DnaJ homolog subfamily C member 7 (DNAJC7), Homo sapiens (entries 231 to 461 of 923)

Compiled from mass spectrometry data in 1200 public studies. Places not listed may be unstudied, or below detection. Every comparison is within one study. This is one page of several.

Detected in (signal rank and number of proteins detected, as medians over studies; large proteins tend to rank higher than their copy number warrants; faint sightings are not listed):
- A2780 cells  no. 1100 of 6100 (4 studies, 490 to 1800)
- HT-1080 cells  no. 1000 of 5000 (5 studies, 690 to 1500)
- HEL cells  no. 1100 of 5500 (1 study)
- RD cells  no. 1300 of 7700 (2 studies, 1200 to 1400)
- HPB-ALL cells  no. 840 of 3200 (1 study)
- dermal lymphatic endothelial cells  no. 1000 of 4600 (1 study)
- high-grade glioma  no. 1000 of 4600 (1 study)
- prostate cancer cells  no. 1200 of 7100 (3 studies, 1200 to 2200)
- KG-1a cells  no. 1100 of 6000 (1 study)
- SU-DIPGXIII cells  no. 760 of 2600 (1 study)
- CCRF-CEM cells  no. 890 of 3600 (1 study)
- colorectal cancer organoids  no. 1200 of 6300 (2 studies, 960 to 1400)
- MDA-MB-231 cells  no. 1000 of 4500 (37 studies, middle half 600 to 1300)
- THP-1 macrophages  no. 1000 of 4800 (9 studies, middle half 880 to 1400)
- BLM cells  no. 1300 of 7700 (1 study)
- A549 cells (Homo sapiens with Severe acute respiratory syndrome coronavirus 2)  no. 950 of 4100 (4 studies, 440 to 1500)
- pericytes  no. 1200 of 6500 (1 study)
- pluripotent stem cell-derived neurons  no. 960 of 4100 (1 study)
- osteoblasts  no. 1300 of 7100 (1 study)
- A431/CCKBR cells  no. 890 of 3500 (1 study)
- LP-1 cells  no. 1400 of 8100 (1 study)
- MOLM-13 cells  no. 1100 of 4800 (4 studies, 860 to 1300)
- HT-29 cells  no. 1300 of 7100 (6 studies, 400 to 2700)
- neural stem cell spheroids  no. 790 of 2600 (1 study)
- NBL-S cells  no. 960 of 3900 (1 study)
- skin-derived mast cells  no. 990 of 4100 (1 study)
- NCH82 cells  no. 790 of 2600 (1 study)
- Huh1 cells  no. 1200 of 5900 (2 studies)
- blood serum  no. 570 of 1300 (1 study)
- UM-UC-3 cells  no. 1000 of 4100 (2 studies, 840 to 1200)
- iPSC-derived astrocytes (Homo sapiens with JC polyomavirus)  no. 1400 of 7600 (1 study)
- HEK293T cells (Homo sapiens with Human immunodeficiency virus 2)  no. 450 of 820 (1 study)
- MO3.13 cells  no. 700 of 2000 (3 studies, 680 to 1200)
- HBEC3-KT cells  no. 1100 of 4600 (1 study)
- low-density neutrophils  no. 920 of 3200 (1 study)
- esophagus  no. 1100 of 4600 (4 studies, 320 to 2400)
- T2 cells  no. 1100 of 4700 (1 study)
- cultured cancer cells  no. 1500 of 8300 (1 study)
- A375R cells  no. 1200 of 5600 (1 study)
- SF188 cells  no. 860 of 2800 (1 study)
- tumor  no. 1300 of 6200 (1 study)
- Panc 10.05 cells  no. 1200 of 5500 (1 study)
- SK-N-BE(2)-C cells  no. 1100 of 4700 (1 study)
- low-grade serous ovarian carcinoma cell lines  no. 1200 of 5500 (1 study)
- HMC3 cells  no. 1500 of 8100 (2 studies, 1300 to 1700)
- mature monocyte-derived dendritic cells  no. 1000 of 3800 (1 study)
- hCMEC/D3 cells  no. 1200 of 5500 (2 studies, 890 to 1600)
- NCI-H660 cells  no. 1600 of 9500 (1 study)
- MM.1S cells  no. 1300 of 5600 (8 studies, middle half 910 to 1300)
- iPSC-derived cardiomyocyte differentiation culture  no. 1100 of 4400 (1 study)
- LNCaP AI cells  no. 1400 of 6700 (1 study)
- peripheral blood mononuclear cells  no. 1300 of 6100 (4 studies, 810 to 1900)
- AC16 cells  no. 1400 of 6500 (2 studies, 1300 to 1400)
- SCC13 cells  no. 1100 of 4400 (1 study)
- fibroblasts (Homo sapiens with Human betaherpesvirus 5)  no. 1400 of 6900 (1 study)
- glioblastoma stem cells  no. 990 of 3400 (1 study)
- ME-1 cells  no. 1300 of 5800 (1 study)
- OVCAR-3 cells  no. 1600 of 8700 (2 studies, 1200 to 2000)
- SK-MEL-28 cells  no. 1400 of 7000 (2 studies, 810 to 2000)
- iPSC-derived cardioids  no. 1200 of 4600 (1 study)
- SUP-T1 cells  no. 890 of 2700 (2 studies, 730 to 1000)
- BT-474 cells  no. 1300 of 5800 (4 studies, 440 to 2300)
- HSB-2 cells  no. 990 of 3300 (1 study)
- neuroepithelial stem cells  no. 980 of 3200 (1 study)
- SiHa cells (Homo sapiens with Human papillomavirus type 16)  no. 1100 of 3900 (1 study)
- HUVEC  no. 1400 of 6300 (6 studies, 1100 to 2700)
- HFFF-TERT fibroblasts (Homo sapiens with human cytomegalovirus)  no. 1300 of 5800 (1 study)
- Huh-7 Lunet cells  no. 910 of 2700 (1 study)
- Ishikawa cells  no. 1300 of 5400 (2 studies, 860 to 1700)
- fibroblasts (Homo sapiens with Murine respirovirus)  no. 1500 of 7300 (1 study)
- MelJuSo cells  no. 1300 of 5000 (2 studies, 1000 to 1500)
- leukemic stem/progenitor cells  no. 1600 of 7800 (1 study)
- MCF10A cells  no. 1400 of 6000 (8 studies, middle half 1200 to 1800)
- LN-18 cells  no. 850 of 2300 (1 study)
- MRC-5 cells  no. 1200 of 4700 (2 studies, 770 to 1700)
- hESC-derived organoids  no. 1500 of 7200 (1 study)
- NCI-H23 cells  no. 1300 of 5400 (2 studies, 820 to 1800)
- liver spheroids  no. 1400 of 5900 (1 study)
- LX-2 cells  no. 1500 of 7300 (2 studies, 1400 to 1700)
- H460 cells  no. 1200 of 4800 (2 studies, 1100 to 1400)
- Hs 578T cells  no. 1400 of 5600 (2 studies, 680 to 2000)
- ECRF24 cells  no. 1000 of 3300 (1 study)
- SCC61 cells  no. 1000 of 3300 (1 study)
- endothelial cells  no. 1200 of 4300 (1 study)
- UPMD2 cells  no. 1000 of 3200 (1 study)
- UMRC-2 cells  no. 910 of 2400 (1 study)
- prefrontal cortex  no. 1700 of 8500 (1 study)
- skin organoid epidermis  no. 1600 of 7100 (1 study)
- BT-20 cells  no. 1400 of 6000 (2 studies, 1100 to 1800)
- pancreatic neuroendocrine neoplasm  no. 1600 of 7000 (1 study)
- LS1034 cells  no. 1700 of 7900 (1 study)
- Patu-T cells  no. 980 of 2800 (1 study)
- JSQ-3 cells  no. 1100 of 3300 (1 study)
- induced hepatocytes  no. 1400 of 5900 (1 study)
- CD34+ hematopoietic stem/progenitor cells  no. 1600 of 7000 (1 study)
- AML cells  no. 1400 of 5800 (4 studies, 320 to 2500)
- melanoma  no. 1600 of 7300 (3 studies, 730 to 3100)
- Caki-2 cells  no. 1100 of 3300 (1 study)
- LOUCY cells  no. 1100 of 3600 (1 study)
- SNU-387 cells  no. 1500 of 6300 (2 studies, 1400 to 1600)
- induced neurons  no. 1600 of 6700 (4 studies, 1200 to 1700)
- 92-1 cells  no. 1000 of 2900 (1 study)
- T cells  no. 1200 of 3900 (6 studies, 330 to 1700)
- ES-2 cells  no. 1300 of 4800 (1 study)
- SUIT-2 cells  no. 910 of 2300 (2 studies, 820 to 1000)
- iPS cells  no. 1100 of 3400 (5 studies, 800 to 1300)
- pancreatic cancer cells  no. 1600 of 7000 (2 studies, 970 to 2200)
- SU.86.86 cells  no. 1700 of 7900 (1 study)
- Huh7 xenograft tumor (Homo sapiens with Mus musculus)  no. 1300 of 4400 (1 study)
- coronary artery smooth muscle cells  no. 1200 of 3700 (2 studies, 1000 to 1300)
- limbal epithelial stem cells  no. 1200 of 4100 (1 study)
- NB4 cells  no. 1300 of 4900 (2 studies, 1000 to 1700)
- JHOC-5 cells  no. 1600 of 6900 (2 studies, 1200 to 2000)
- ACHN cells  no. 1100 of 3400 (1 study)
- N/TERT keratinocytes  no. 1300 of 4700 (1 study)
- SET-2 cells  no. 1500 of 5900 (1 study)
- SQ20B cells  no. 1100 of 3200 (1 study)
- HPAC cells  no. 1300 of 4300 (2 studies, 1100 to 1500)
- LM3 cells  no. 1400 of 5300 (1 study)
- blood platelets  no. 1200 of 3700 (2 studies, 920 to 1400)
- iPSC-derived cardiac cells  no. 1600 of 6800 (1 study)
- meibomian gland carcinoma cells  no. 1200 of 3800 (1 study)
- MCF-7 cells  no. 1400 of 4700 (29 studies, middle half 1100 to 1800)
- liver sinusoidal endothelial cells  no. 1600 of 6800 (1 study)
- CHLA-266 cells  no. 1000 of 2700 (1 study)
- SW1463 cells  no. 1900 of 8600 (1 study)
- HK-2 cells  no. 1400 of 4600 (2 studies, 1100 to 1600)
- IGROV1 cells  no. 1400 of 5200 (1 study)
- bronchial epithelial cells (Homo sapiens with Severe acute respiratory syndrome-related coronavirus)  no. 1500 of 5400 (1 study)
- OV231 cells  no. 1700 of 7200 (1 study)
- U-87 MG cells  no. 1700 of 7400 (3 studies, 1200 to 2300)
- PEER cells  no. 1200 of 3400 (1 study)
- COR-L24 cells  no. 1900 of 8500 (1 study)
- A549-ACE2 cells (Homo sapiens with Severe acute respiratory syndrome-related coronavirus)  no. 1500 of 5700 (1 study)
- pancreatic cancer cell lines  no. 1200 of 3500 (1 study)
- Caki-1 cells  no. 1100 of 2800 (2 studies)
- RPTEC/TERT1 cells  no. 1200 of 3300 (2 studies, 1100 to 1200)
- iPSC-derived retinal pigment epithelium  no. 1800 of 7600 (1 study)
- H1299 cells  no. 1700 of 7300 (3 studies, 1300 to 1800)
- HepG2 cells  no. 1600 of 5800 (21 studies, middle half 1200 to 2000)
- ALL-SIL cells  no. 1200 of 3300 (1 study)
- ARPE-19 cells  no. 1700 of 6600 (2 studies, 1600 to 1800)
- glioblastoma cells  no. 1600 of 6400 (5 studies, 410 to 3000)
- ChiPS4 cells  no. 1300 of 3900 (1 study)
- KYSE-270 cells  no. 1900 of 8300 (1 study)
- nasal epithelium ALI culture (Homo sapiens with Severe acute respiratory syndrome coronavirus 2)  no. 1400 of 4300 (1 study)
- nasal epithelium ALI culture  no. 1400 of 4300 (1 study)
- PL45 cells  no. 1000 of 2500 (1 study)
- CD4+ T cells  no. 1500 of 5200 (4 studies, 790 to 2400)
- retinal pigment epithelium  no. 1800 of 7100 (1 study)
- monocyte-derived mature dendritic cells  no. 1300 of 3900 (1 study)
- iPSC-derived neurons  no. 1700 of 6800 (6 studies, 420 to 2800)
- NCI-H1975 cells  no. 1600 of 5500 (2 studies, 1300 to 1800)
- acute myeloid leukemia cells  no. 1400 of 4300 (1 study)
- bronchial epithelial cells (Homo sapiens with Severe acute respiratory syndrome coronavirus 2)  no. 1500 of 5400 (1 study)
- choroid plexus organoids  no. 1700 of 6300 (1 study)
- OMM2.5 cells  no. 1200 of 3400 (1 study)
- AMO-1 cells  no. 1300 of 3900 (2 studies, 1000 to 1600)
- PEO1 cells  no. 1700 of 6300 (1 study)
- pleura  no. 1600 of 5500 (1 study)
- BE(2)-C cells  no. 1600 of 5400 (2 studies, 1200 to 2000)
- LPS141 cells  no. 1700 of 6600 (1 study)
- AML blasts  no. 1600 of 5800 (2 studies, 1100 to 2200)
- OPM-2 cells  no. 1900 of 8100 (1 study)
- pluripotent stem cells  no. 1600 of 5600 (1 study)
- AGS cells  no. 1600 of 5300 (3 studies, 1400 to 2200)
- astrocytes  no. 1400 of 4000 (3 studies, 880 to 2300)
- RPE1 cells  no. 1300 of 3800 (4 studies, 1200 to 1400)
- double-positive cells  no. 1600 of 5800 (1 study)
- ERα-CALUX cells  no. 1500 of 4700 (1 study)
- LNCaP cells  no. 1700 of 6000 (7 studies, 1100 to 2000)
- SK-MEL-239 cells  no. 1500 of 4700 (1 study)
- 22Rv1 cells  no. 1600 of 5100 (8 studies, middle half 1100 to 2100)
- PC-3 and PC-3M cells  no. 1100 of 2600 (1 study)
- iPSC-derived myoblasts  no. 1700 of 5700 (1 study)
- brain microvascular endothelial cells  no. 1500 of 4900 (5 studies, 1300 to 2200)
- MEG-01 cells  no. 1900 of 7300 (2 studies, 1600 to 2200)
- AsPC-1 cells  no. 1600 of 5300 (2 studies, 1400 to 1800)
- MDA-MB-468 cells  no. 1600 of 5600 (5 studies, 1100 to 2400)
- SK-MEL-2 cells  no. 1800 of 6600 (1 study)
- LN-229 cells  no. 1200 of 2900 (1 study)
- cardiac organoids  no. 1800 of 6600 (1 study)
- CD4+CCR6+ T cells  no. 1600 of 5000 (1 study)
- SCaBER cells  no. 1600 of 5400 (1 study)
- SK-BR-3 cells  no. 1700 of 5600 (3 studies, 1400 to 1900)
- NCI-H2030 cells  no. 1700 of 5600 (2 studies, 1400 to 1900)
- small airway  no. 1100 of 2600 (1 study)
- MOLT-16 cells  no. 1300 of 3400 (1 study)
- prostate cancer organoids  no. 1900 of 7100 (1 study)
- OKF6/TERT1 cells  no. 1400 of 4100 (1 study)
- podocytes  no. 1200 of 2900 (1 study)
- HMEC-1 cells  no. 1300 of 3300 (1 study)
- differentiated neurons  no. 1300 of 3200 (1 study)
- epithelial cells  no. 1200 of 2900 (1 study)
- vertebra  no. 1700 of 5700 (1 study)
- KM12 cells  no. 1700 of 5500 (2 studies, 840 to 2500)
- 786-O cells  no. 980 of 1900 (2 studies, 850 to 1100)
- monocyte-derived mature dendritic cells (Homo sapiens with Human alphaherpesvirus 2)  no. 1400 of 3900 (1 study)
- medulloblastoma tumor  no. 2100 of 8300 (1 study)
- NCM460 cells  no. 830 of 1300 (1 study)
- H1975 cells  no. 1200 of 3000 (1 study)
- imBMEP-A cells  no. 1400 of 3500 (1 study)
- 3D bone model  no. 1300 of 3300 (1 study)
- EBC-1 cells  no. 1900 of 7100 (1 study)
- H1688 cells  no. 1100 of 2200 (1 study)
- pancreatic tumor  no. 2100 of 8200 (2 studies, 1700 to 2400)
- pelvis  no. 1700 of 5400 (1 study)
- bone marrow reticulocytes  no. 960 of 1700 (1 study)
- aortic endothelial cells  no. 1800 of 6100 (2 studies, 1300 to 2400)
- tonsil  no. 1600 of 5000 (1 study)
- cortical organoids  no. 1600 of 4900 (4 studies, 1500 to 2700)
- QH cells  no. 1400 of 3500 (1 study)
- midbrain organoids  no. 1600 of 4400 (2 studies, 1400 to 1700)
- MDA-MB-231-LM2 cells  no. 1800 of 5600 (1 study)
- HCT-15 cells  no. 1800 of 5900 (2 studies, 1700 to 1900)
- cholangiocytes  no. 2000 of 7500 (1 study)
- ABC-1 cells  no. 1400 of 3300 (1 study)
- HepAD38 cells  no. 1600 of 4400 (1 study)
- cancer-associated fibroblasts  no. 1900 of 6700 (2 studies, 1000 to 2900)
- peripheral blood leukemia cells  no. 1800 of 5600 (3 studies, 1600 to 2000)
- C-28/I2 cells  no. 1500 of 3800 (1 study)
- cerebral organoids  no. 1800 of 5700 (8 studies, middle half 1500 to 2000)
- cultured adipocytes  no. 1800 of 6000 (1 study)
- differentiated neural progenitor cells  no. 1800 of 5900 (1 study)
- HGEK-16 gingival keratinocytes (Homo sapiens with Aggregatibacter aphrophilus)  no. 1400 of 3300 (1 study)
- NUGC cells  no. 1100 of 2200 (1 study)
- HPAF-II cells  no. 1500 of 3800 (2 studies, 1200 to 1800)
- iPSC-derived podocytes  no. 1400 of 3400 (1 study)
- HD-MB03 cells  no. 1600 of 4300 (2 studies, 1300 to 1900)
- bronchial epithelial cells  no. 1500 of 3700 (3 studies, 910 to 1500)
- medulloblastoma  no. 2100 of 7700 (2 studies, 2000 to 2200)